# Trypanosoma cruzi Tc00.1047053507031.29, Nucleosome assembly protein, putative

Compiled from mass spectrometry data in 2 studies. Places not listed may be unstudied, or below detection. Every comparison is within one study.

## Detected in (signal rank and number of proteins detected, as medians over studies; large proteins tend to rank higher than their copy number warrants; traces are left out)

• epimastigotes  no. 260 of 7500 (1 study)
• amastigotes  no. 510 of 4700 (1 study)
• cultured cells  no. 380 of 1900 (1 study)
• trypomastigotes  no. 540 of 3400 (1 study)
• cultured cells  no. 1300 of 1900 (1 study)